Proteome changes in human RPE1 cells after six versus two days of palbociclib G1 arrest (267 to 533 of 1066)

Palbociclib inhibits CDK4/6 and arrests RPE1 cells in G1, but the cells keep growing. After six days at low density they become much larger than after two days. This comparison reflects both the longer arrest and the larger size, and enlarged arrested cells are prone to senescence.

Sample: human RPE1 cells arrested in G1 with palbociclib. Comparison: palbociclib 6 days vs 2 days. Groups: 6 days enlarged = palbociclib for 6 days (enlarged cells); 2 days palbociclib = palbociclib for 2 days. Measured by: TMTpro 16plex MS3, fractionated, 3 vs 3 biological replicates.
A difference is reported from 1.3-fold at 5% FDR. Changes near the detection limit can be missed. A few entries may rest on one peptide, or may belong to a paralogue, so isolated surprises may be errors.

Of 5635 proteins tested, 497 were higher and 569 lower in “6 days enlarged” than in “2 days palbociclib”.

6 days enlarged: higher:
symbol	accession	protein_name	fold_change	same_direction_in	q
CHCHD6	Q9BRQ6	MICOS complex subunit MIC25	1.6x	3/3	0.0008
DMXL2	Q8TDJ6	DmX-like protein 2	1.6x	3/3	0.01
DNAJB4	Q9UDY4	DnaJ homolog subfamily B member 4	1.6x	3/3	1e-06
LNPK	Q9C0E8	Endoplasmic reticulum junction formation protein lunapark	1.6x	3/3	6e-06
SDR39U1	Q9NRG7	Epimerase family protein SDR39U1	1.6x	3/3	0.008
COL5A2	P05997	Collagen alpha-2(V) chain	1.6x	3/3	0.0005
FKBP1A	P62942	Peptidyl-prolyl cis-trans isomerase FKBP1A	1.6x	3/3	4e-05
SNX30	Q5VWJ9	Sorting nexin-30	1.6x	3/3	0.002
PNKP	Q96T60	Bifunctional polynucleotide phosphatase/kinase	1.6x	3/3	0.0003
TUBB2A	Q13885	Tubulin beta-2A chain	1.6x	3/3	2e-05
SELENOK	Q9Y6D0	Selenoprotein K	1.6x	3/3	0.008
IDH2	P48735	Isocitrate dehydrogenase [NADP], mitochondrial	1.5x	3/3	9e-07
PSTPIP2	Q9H939	Proline-serine-threonine phosphatase-interacting protein 2	1.5x	3/3	0.006
SERPINE1	P05121	Plasminogen activator inhibitor 1	1.5x	3/3	8e-07
PRNP	P04156	Major prion protein	1.5x	3/3	5e-06
SSH3	Q8TE77	Protein phosphatase Slingshot homolog 3	1.5x	3/3	0.0004
HLA-B	P01889	HLA class I histocompatibility antigen, B alpha chain	1.5x	3/3	3e-06
GREM1	O60565	Gremlin-1	1.5x	3/3	0.0002
WWC3	Q9ULE0	Protein WWC3	1.5x	3/3	0.02
PFKFB1	P16118	6-phosphofructo-2-kinase/fructose-2,6-bisphosphatase 1	1.5x	3/3	0.0008
ANKRD1	Q15327	Ankyrin repeat domain-containing protein 1	1.5x	3/3	0.007
GBA1	P04062	Lysosomal acid glucosylceramidase	1.5x	3/3	4e-06
AKR1A1	P14550	Aldo-keto reductase family 1 member A1	1.5x	3/3	1e-06
CHST7	Q9NS84	Carbohydrate sulfotransferase 7	1.5x	3/3	0.001
ENAH	Q8N8S7	Protein enabled homolog	1.5x	3/3	9e-07
APBB2	Q92870	Amyloid beta precursor protein binding family B member 2	1.5x	3/3	0.007
PLD3	Q8IV08	5'-3' exonuclease PLD3	1.5x	3/3	3e-06
PECR	Q9BY49	Peroxisomal trans-2-enoyl-CoA reductase	1.5x	3/3	0.04
GNS	P15586	N-acetylglucosamine-6-sulfatase	1.5x	3/3	1e-05
SCAMP1	O15126	Secretory carrier-associated membrane protein 1	1.5x	3/3	3e-06
LPXN	O60711	Leupaxin	1.5x	3/3	9e-05
AACS	Q86V21	Acetoacetyl-CoA synthetase	1.5x	3/3	4e-06
MYL6	P60660	Myosin light polypeptide 6	1.5x	3/3	7e-05
AK3	Q9UIJ7	GTP:AMP phosphotransferase AK3, mitochondrial	1.5x	3/3	2e-06
NPEPL1	Q8NDH3	Probable aminopeptidase NPEPL1	1.5x	3/3	0.0005
EPB41L1	Q9H4G0	Band 4.1-like protein 1	1.5x	3/3	3e-06
SLC2A3	P11169	Solute carrier family 2, facilitated glucose transporter member 3	1.5x	3/3	0.04
PON2	Q15165	Serum paraoxonase/arylesterase 2	1.5x	3/3	1e-06
IGFBP7	Q16270	Insulin-like growth factor-binding protein 7	1.5x	3/3	5e-05
APOL2	Q9BQE5	Apolipoprotein L2	1.5x	3/3	3e-06
CADM4	Q8NFZ8	Cell adhesion molecule 4	1.5x	3/3	0.02
LAMP1	P11279	Lysosome-associated membrane glycoprotein 1	1.5x	3/3	4e-05
WARS1	P23381	Tryptophan--tRNA ligase, cytoplasmic	1.5x	3/3	1e-06
RER1	O15258	Protein RER1	1.5x	3/3	3e-06
CALM1	P0DP23	Calmodulin-1	1.5x	3/3	9e-05
LAMP2	P13473	Lysosome-associated membrane glycoprotein 2	1.5x	3/3	3e-06
STX12	Q86Y82	Syntaxin-12	1.5x	3/3	2e-06
ERO1A	Q96HE7	ERO1-like protein alpha	1.5x	3/3	5e-06
P4HA2	O15460	Prolyl 4-hydroxylase subunit alpha-2	1.5x	3/3	2e-05
PRDX5	P30044	Peroxiredoxin-5, mitochondrial	1.5x	3/3	1e-06
CASK	O14936	Peripheral plasma membrane protein CASK	1.5x	3/3	9e-06
CKAP4	Q07065	Cytoskeleton-associated protein 4	1.5x	3/3	2e-06
SELENOS	Q9BQE4	Selenoprotein S	1.5x	3/3	0.04
ANGPTL4	Q9BY76	Angiopoietin-related protein 4	1.5x	3/3	0.001
SELENOT	P62341	Thioredoxin reductase-like selenoprotein T	1.5x	3/3	0.02
IGFBP3	P17936	Insulin-like growth factor-binding protein 3	1.5x	3/3	1e-05
FUCA1	P04066	Tissue alpha-L-fucosidase	1.5x	3/3	4e-05
TGFBRAP1	Q8WUH2	Transforming growth factor-beta receptor-associated protein 1	1.5x	3/3	0.0006
VAT1	Q99536	Synaptic vesicle membrane protein VAT-1 homolog	1.5x	3/3	1e-06
LYPLA2	O95372	Acyl-protein thioesterase 2	1.5x	3/3	2e-05
DNASE2	O00115	Deoxyribonuclease-2-alpha	1.5x	3/3	0.0004
MFSD1	Q9H3U5	Lysosomal dipeptide transporter MFSD1	1.5x	3/3	0.03
MRC2	Q9UBG0	C-type mannose receptor 2	1.5x	3/3	3e-06
RAB5B	P61020	Ras-related protein Rab-5B	1.5x	3/3	1e-06
LETMD1	Q6P1Q0	LETM1 domain-containing protein 1	1.5x	3/3	0.001
TRAM1	Q15629	Translocating chain-associated membrane protein 1	1.5x	3/3	3e-05
FKBP9	O95302	Peptidyl-prolyl cis-trans isomerase FKBP9	1.5x	3/3	2e-06
EIF4A2	Q14240	Eukaryotic initiation factor 4A-II	1.5x	3/3	0.0003
FN1	P02751	Fibronectin	1.5x	3/3	2e-06
HMGA2	P52926	High mobility group protein HMGI-C	1.5x	3/3	2e-05
PEX11B	O96011	Peroxisomal membrane protein 11B	1.5x	3/3	5e-06
COL8A1	P27658	Collagen alpha-1(VIII) chain	1.5x	3/3	0.001
SLC39A13	Q96H72	Zinc transporter ZIP13	1.5x	3/3	0.002
FAM167A	Q96KS9	Protein FAM167A	1.5x	3/3	0.04
STBD1	O95210	Starch-binding domain-containing protein 1	1.5x	3/3	7e-06
SCAMP4	Q969E2	Secretory carrier-associated membrane protein 4	1.5x	3/3	0.0007
RND3	P61587	Rho-related GTP-binding protein RhoE	1.5x	3/3	0.01
RIGI	O95786	Antiviral innate immune response receptor RIG-I	1.5x	3/3	2e-05
ARFIP2	P53365	Arfaptin-2	1.5x	3/3	0.001
TRIM38	O00635	E3 ubiquitin-protein ligase TRIM38	1.5x	3/3	0.0004
TMEM63B	Q5T3F8	Mechanosensitive cation channel TMEM63B	1.5x	3/3	0.002
PEA15	Q15121	Astrocytic phosphoprotein PEA-15	1.5x	3/3	0.0002
LGALSL	Q3ZCW2	Galectin-related protein	1.5x	3/3	0.03
SEC22B	O75396	Vesicle-trafficking protein SEC22b	1.5x	3/3	2e-06
SYNPO	Q8N3V7	Synaptopodin	1.5x	3/3	0.0003
SLC25A1	P53007	Tricarboxylate transport protein, mitochondrial	1.5x	3/3	8e-06
NDUFAB1	O14561	Acyl carrier protein, mitochondrial	1.5x	3/3	0.0002
ABCD3	P28288	ATP-binding cassette sub-family D member 3	1.5x	3/3	2e-06
CASP7	P55210	Caspase-7	1.5x	3/3	0.04
CSRP1	P21291	Cysteine and glycine-rich protein 1	1.5x	3/3	2e-06
MSI2	Q96DH6	RNA-binding protein Musashi homolog 2	1.5x	3/3	0.0002
VPS13D	Q5THJ4	Intermembrane lipid transfer protein VPS13D	1.5x	3/3	0.001
ANXA3	P12429	Annexin A3	1.5x	3/3	2e-06
MYADM	Q96S97	Myeloid-associated differentiation marker	1.5x	3/3	0.0009
PPP1R12B	O60237	Protein phosphatase 1 regulatory subunit 12B	1.5x	3/3	0.001
H6PD	O95479	GDH/6PGL endoplasmic bifunctional protein	1.5x	3/3	3e-06
CYB5R3	P00387	NADH-cytochrome b5 reductase 3	1.5x	3/3	2e-06
IFIT2	P09913	Interferon-induced protein with tetratricopeptide repeats 2	1.5x	3/3	0.03
DCUN1D3	Q8IWE4	DCN1-like protein 3	1.5x	3/3	0.003
CYB5A	P00167	Cytochrome b5	1.5x	3/3	0.001
HACD3	Q9P035	Very-long-chain (3R)-3-hydroxyacyl-CoA dehydratase 3	1.5x	3/3	5e-05
CALU	O43852	Calumenin	1.5x	3/3	3e-06
PBXIP1	Q96AQ6	Pre-B-cell leukemia transcription factor-interacting protein 1	1.5x	3/3	4e-05
FKBP14	Q9NWM8	Peptidyl-prolyl cis-trans isomerase FKBP14	1.5x	3/3	2e-05
CYBRD1	Q53TN4	Plasma membrane ascorbate-dependent reductase CYBRD1	1.5x	3/3	0.0008
DGLUCY	Q7Z3D6	D-glutamate cyclase, mitochondrial	1.5x	3/3	0.0006
TBC1D8B	Q0IIM8	TBC1 domain family member 8B	1.5x	3/3	0.001
SGPP1	Q9BX95	Sphingosine-1-phosphate phosphatase 1	1.4x	3/3	0.002
PDLIM5	Q96HC4	PDZ and LIM domain protein 5	1.4x	3/3	6e-06
CEMIP2	Q9UHN6	Cell surface hyaluronidase CEMIP2	1.4x	3/3	3e-05
CAMK1D	Q8IU85	Calcium/calmodulin-dependent protein kinase type 1D	1.4x	3/3	0.01
TBC1D2B	Q9UPU7	TBC1 domain family member 2B	1.4x	3/3	5e-05
APMAP	Q9HDC9	Adipocyte plasma membrane-associated protein	1.4x	3/3	4e-06
PGK1	P00558	Phosphoglycerate kinase 1	1.4x	3/3	2e-06
SUCO	Q9UBS9	SUN domain-containing ossification factor	1.4x	3/3	0.005
MAGI1	Q96QZ7	Membrane-associated guanylate kinase, WW and PDZ domain-containing protein 1	1.4x	3/3	0.003
ISOC2	Q96AB3	Isochorismatase domain-containing protein 2	1.4x	3/3	0.04
MOGS	Q13724	Mannosyl-oligosaccharide glucosidase	1.4x	3/3	3e-06
GFPT2	O94808	Glutamine--fructose-6-phosphate aminotransferase [isomerizing] 2	1.4x	3/3	3e-05
CAVIN1	Q6NZI2	Caveolae-associated protein 1	1.4x	3/3	4e-05
PCYOX1	Q9UHG3	Prenylcysteine oxidase 1	1.4x	3/3	1e-05
CD46	P15529	Membrane cofactor protein	1.4x	3/3	6e-05
PSAP	P07602	Prosaposin	1.4x	3/3	3e-06
ARL8B	Q9NVJ2	ADP-ribosylation factor-like protein 8B	1.4x	3/3	8e-06
PRDX6	P30041	Peroxiredoxin-6	1.4x	3/3	3e-06
FKBP11	Q9NYL4	Peptidyl-prolyl cis-trans isomerase FKBP11	1.4x	3/3	5e-06
TOM1L2	Q6ZVM7	TOM1-like protein 2	1.4x	3/3	1e-05
LIMA1	Q9UHB6	LIM domain and actin-binding protein 1	1.4x	3/3	2e-06
THY1	P04216	Thy-1 membrane glycoprotein	1.4x	3/3	1e-05
CDC42BPB	Q9Y5S2	Serine/threonine-protein kinase MRCK beta	1.4x	3/3	3e-06
GDI1	P31150	Rab GDP dissociation inhibitor alpha	1.4x	3/3	1e-05
MAN2B2	Q9Y2E5	Epididymis-specific alpha-mannosidase	1.4x	3/3	0.002
SCD5	Q86SK9	Stearoyl-CoA desaturase 5	1.4x	3/3	6e-05

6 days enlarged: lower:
gene_name	accession	name	fold_change	same_direction_in	q
SF3B4	Q15427	Splicing factor 3B subunit 4	1.6x	3/3	0.0003
HSPBP1	Q9NZL4	Hsp70-binding protein 1	1.6x	3/3	1e-05
KDM3B	Q7LBC6	Lysine-specific demethylase 3B	1.6x	3/3	0.0001
SMC2	O95347	Structural maintenance of chromosomes protein 2	1.6x	3/3	2e-06
AJUBA	Q96IF1	LIM domain-containing protein ajuba	1.6x	3/3	0.0009
LIG1	P18858	DNA ligase 1	1.6x	3/3	0.005
LBR	Q14739	Delta(14)-sterol reductase LBR	1.6x	3/3	3e-06
CNOT8	Q9UFF9	CCR4-NOT transcription complex subunit 8	1.6x	3/3	0.03
KHDC4	Q7Z7F0	KH homology domain-containing protein 4	1.6x	3/3	0.04
CPNE8	Q86YQ8	Copine-8	1.6x	3/3	0.003
CDKN2AIPNL	Q96HQ2	CDKN2AIP N-terminal-like protein	1.6x	3/3	0.009
PARP1	P09874	Poly [ADP-ribose] polymerase 1	1.6x	3/3	8e-07
MAP7D3	Q8IWC1	MAP7 domain-containing protein 3	1.6x	3/3	1e-05
ORC4	O43929	Origin recognition complex subunit 4	1.6x	3/3	0.0006
SPDL1	Q96EA4	Protein Spindly	1.6x	3/3	0.04
SEMA7A	O75326	Semaphorin-7A	1.6x	3/3	3e-06
ILKAP	Q9H0C8	Integrin-linked kinase-associated serine/threonine phosphatase 2C	1.6x	3/3	5e-05
ARID1B	Q8NFD5	AT-rich interactive domain-containing protein 1B	1.6x	3/3	0.04
TSR3	Q9UJK0	18S rRNA aminocarboxypropyltransferase	1.6x	3/3	0.01
VRK1	Q99986	Serine/threonine-protein kinase VRK1	1.6x	3/3	6e-05
FAM133B	Q5BKY9	Protein FAM133B	1.5x	3/3	0.008
XPNPEP3	Q9NQH7	Xaa-Pro aminopeptidase 3	1.5x	3/3	0.005
H2AX	P16104	Histone H2AX	1.5x	3/3	5e-06
URB2	Q14146	Unhealthy ribosome biogenesis protein 2 homolog	1.5x	3/3	0.01
ORC3	Q9UBD5	Origin recognition complex subunit 3	1.5x	3/3	0.0005
SLX9	Q9NSI2	Ribosome biogenesis protein SLX9 homolog	1.5x	3/3	0.001
CUEDC2	Q9H467	CUE domain-containing protein 2	1.5x	3/3	0.001
CD2BP2	O95400	CD2 antigen cytoplasmic tail-binding protein 2	1.5x	3/3	0.0007
TRMT61A	Q96FX7	tRNA (adenine(58)-N(1))-methyltransferase catalytic subunit TRMT61A	1.5x	3/3	0.0002
RBM19	Q9Y4C8	Probable RNA-binding protein 19	1.5x	3/3	0.001
MAZ	P56270	Myc-associated zinc finger protein	1.5x	3/3	8e-05
NPM1	P06748	Nucleophosmin	1.5x	3/3	3e-06
TCEA1	P23193	Transcription elongation factor A protein 1	1.5x	3/3	6e-06
SMC3	Q9UQE7	Structural maintenance of chromosomes protein 3	1.5x	3/3	2e-06
UCK2	Q9BZX2	Uridine-cytidine kinase 2	1.5x	3/3	3e-05
GEMIN6	Q8WXD5	Gem-associated protein 6	1.5x	3/3	0.03
EXOSC2	Q13868	Exosome complex component RRP4	1.5x	3/3	5e-06
LIG3	P49916	DNA ligase 3	1.5x	3/3	3e-05
CWF19L1	Q69YN2	CWF19-like protein 1	1.5x	3/3	3e-05
FAT4	Q6V0I7	Protocadherin Fat 4	1.5x	3/3	0.03
HAT1	O14929	Histone acetyltransferase type B catalytic subunit	1.5x	3/3	8e-05
ORC2	Q13416	Origin recognition complex subunit 2	1.5x	3/3	0.0003
EXOSC7	Q15024	Exosome complex component RRP42	1.5x	3/3	6e-06
METTL14	Q9HCE5	N(6)-adenosine-methyltransferase non-catalytic subunit METTL14	1.5x	3/3	0.003
NSMCE4A	Q9NXX6	Non-structural maintenance of chromosomes element 4 homolog A	1.5x	3/3	0.02
IMPDH2	P12268	Inosine-5'-monophosphate dehydrogenase 2	1.5x	3/3	3e-06
RNF2	Q99496	E3 ubiquitin-protein ligase RING2	1.5x	3/3	0.002
BAZ1B	Q9UIG0	Tyrosine-protein kinase BAZ1B	1.5x	3/3	8e-06
SPNS1	Q9H2V7	Protein spinster homolog 1	1.5x	3/3	0.02
YRDC	Q86U90	Threonylcarbamoyl-AMP synthase	1.5x	3/3	0.04
FADS2	O95864	Acyl-CoA 6-desaturase	1.5x	3/3	3e-06
PBRM1	Q86U86	Protein polybromo-1	1.5x	3/3	0.0005
SUMO1	P63165	Small ubiquitin-related modifier 1	1.5x	3/3	0.0009
FRG1	Q14331	Protein FRG1	1.5x	3/3	0.02
H2AC4	P04908	Histone H2A type 1-B/E	1.5x	3/3	0.0004
ZNRD2	O60232	Protein ZNRD2	1.5x	3/3	0.007
SMAP1	Q8IYB5	Stromal membrane-associated protein 1	1.5x	3/3	0.02
WDR75	Q8IWA0	WD repeat-containing protein 75	1.5x	3/3	5e-05
GTF3A	Q92664	Transcription factor IIIA	1.5x	3/3	3e-05
PPP4R2	Q9NY27	Serine/threonine-protein phosphatase 4 regulatory subunit 2	1.5x	3/3	0.0001
HDAC2	Q92769	Histone deacetylase 2	1.5x	3/3	2e-06
KIF13B	Q9NQT8	Kinesin-like protein KIF13B	1.5x	3/3	0.01
CLNS1A	P54105	Methylosome subunit pICln	1.5x	3/3	0.0002
SYNJ2	O15056	Synaptojanin-2	1.5x	3/3	0.0003
DCAF13	Q9NV06	DDB1- and CUL4-associated factor 13	1.5x	3/3	4e-05
CACYBP	Q9HB71	Calcyclin-binding protein	1.5x	3/3	1e-06
DDX20	Q9UHI6	Probable ATP-dependent RNA helicase DDX20	1.5x	3/3	3e-05
RFC5	P40937	Replication factor C subunit 5	1.5x	3/3	7e-05
LIX1L	Q8IVB5	LIX1-like protein	1.5x	3/3	0.02
ZWILCH	Q9H900	Protein zwilch homolog	1.5x	3/3	0.009
SYF2	O95926	Pre-mRNA-splicing factor SYF2	1.5x	3/3	0.01
NCL	P19338	Nucleolin	1.5x	3/3	2e-06
WDR3	Q9UNX4	WD repeat-containing protein 3	1.5x	3/3	3e-06
H3-3A	P84243	Histone H3.3	1.5x	3/3	0.0008
ISY1	Q9ULR0	Pre-mRNA-splicing factor ISY1 homolog	1.5x	3/3	0.0003
NUP37	Q8NFH4	Nucleoporin Nup37	1.5x	3/3	2e-05
THEM6	Q8WUY1	Protein THEM6	1.5x	3/3	0.004
OARD1	Q9Y530	ADP-ribose glycohydrolase OARD1	1.5x	3/3	0.006
XRCC1	P18887	DNA repair protein XRCC1	1.5x	3/3	0.0002
BTF3	P20290	Transcription factor BTF3	1.5x	3/3	9e-06
HNRNPH3	P31942	Heterogeneous nuclear ribonucleoprotein H3	1.5x	3/3	2e-06
CHD3	Q12873	Chromodomain-helicase-DNA-binding protein 3	1.5x	3/3	0.02
EXOSC4	Q9NPD3	Exosome complex component RRP41	1.5x	3/3	9e-06
GTF2A1	P52655	Transcription initiation factor IIA subunit 1	1.5x	3/3	0.008
MTREX	P42285	Exosome RNA helicase MTR4	1.5x	3/3	2e-06
SLC25A32	Q9H2D1	Solute carrier family 25 member 32	1.5x	3/3	0.004
DNAJC9	Q8WXX5	DnaJ homolog subfamily C member 9	1.5x	3/3	2e-06
LMNB1	P20700	Lamin-B1	1.5x	3/3	3e-06
RAVER1	Q8IY67	Ribonucleoprotein PTB-binding 1	1.5x	3/3	0.004
HNRNPDL	O14979	Heterogeneous nuclear ribonucleoprotein D-like	1.5x	3/3	9e-06
HMOX1	P09601	Heme oxygenase 1	1.5x	3/3	0.0006
THOC1	Q96FV9	THO complex subunit 1	1.5x	3/3	0.002
NSMCE2	Q96MF7	E3 SUMO-protein ligase NSE2	1.5x	3/3	0.001
C2orf49	Q9BVC5	Ashwin	1.5x	3/3	0.008
KTI12	Q96EK9	Protein KTI12 homolog	1.5x	3/3	0.01
HNRNPA0	Q13151	Heterogeneous nuclear ribonucleoprotein A0	1.5x	3/3	2e-06
BYSL	Q13895	Bystin	1.5x	3/3	1e-05
ELAC2	Q9BQ52	Zinc phosphodiesterase ELAC protein 2	1.5x	3/3	1e-05
PLAUR	Q03405	Urokinase plasminogen activator surface receptor	1.5x	3/3	8e-05
PHF5A	Q7RTV0	PHD finger-like domain-containing protein 5A	1.5x	3/3	2e-05
SSRP1	Q08945	FACT complex subunit SSRP1	1.5x	3/3	1e-05
RBM15B	Q8NDT2	Putative RNA-binding protein 15B	1.5x	3/3	0.02
TARDBP	Q13148	TAR DNA-binding protein 43	1.5x	3/3	0.0003
LENG8	Q96PV6	Leukocyte receptor cluster member 8	1.5x	3/3	0.01
ZNF593	O00488	Zinc finger protein 593	1.5x	3/3	0.04
CUSTOS	Q96C57	Protein CUSTOS	1.5x	3/3	0.004
DHX37	Q8IY37	Probable ATP-dependent RNA helicase DHX37	1.4x	3/3	0.008
NGDN	Q8NEJ9	Neuroguidin	1.4x	3/3	0.03
PSME3IP1	Q9GZU8	PSME3-interacting protein	1.4x	3/3	0.0001
PSIP1	O75475	PC4 and SFRS1-interacting protein	1.4x	3/3	4e-06
PWP2	Q15269	Periodic tryptophan protein 2 homolog	1.4x	3/3	4e-06
EXOSC8	Q96B26	Exosome complex component RRP43	1.4x	3/3	6e-05
GATB	O75879	Glutamyl-tRNA(Gln) amidotransferase subunit B, mitochondrial	1.4x	3/3	0.03
PFAS	O15067	Phosphoribosylformylglycinamidine synthase	1.4x	3/3	2e-06
POLR2K	P53803	DNA-directed RNA polymerases I, II, and III subunit RPABC4	1.4x	3/3	0.05
UTP18	Q9Y5J1	U3 small nucleolar RNA-associated protein 18 homolog	1.4x	3/3	5e-05
GPATCH8	Q9UKJ3	G patch domain-containing protein 8	1.4x	3/3	0.0008
SRSF4	Q08170	Serine/arginine-rich splicing factor 4	1.4x	3/3	0.007
CWC22	Q9HCG8	Pre-mRNA-splicing factor CWC22 homolog	1.4x	3/3	0.006
ANP32E	Q9BTT0	Acidic leucine-rich nuclear phosphoprotein 32 family member E	1.4x	3/3	0.0004
NCOR1	O75376	Nuclear receptor corepressor 1	1.4x	3/3	0.03
GLUL	P15104	Glutamine synthetase	1.4x	3/3	0.002
OBSL1	O75147	Obscurin-like protein 1	1.4x	3/3	3e-05
MDN1	Q9NU22	Midasin	1.4x	3/3	0.003
NIP7	Q9Y221	60S ribosome subunit biogenesis protein NIP7 homolog	1.4x	3/3	7e-06
CGGBP1	Q9UFW8	CGG triplet repeat-binding protein 1	1.4x	3/3	0.001
GCLM	P48507	Glutamate--cysteine ligase regulatory subunit	1.4x	3/3	1e-05
ERBIN	Q96RT1	Erbin	1.4x	3/3	3e-06
H2BC26	Q8N257	Histone H2B type 3-B	1.4x	3/3	0.001
TOMM20	Q15388	Mitochondrial import receptor subunit TOM20 homolog	1.4x	3/3	0.0001
XRCC5	P13010	X-ray repair cross-complementing protein 5	1.4x	3/3	2e-06
DNTTIP2	Q5QJE6	Deoxynucleotidyltransferase terminal-interacting protein 2	1.4x	3/3	5e-05
NOB1	Q9ULX3	RNA-binding protein NOB1	1.4x	3/3	3e-05
CDC40	O60508	Pre-mRNA-processing factor 17	1.4x	3/3	0.002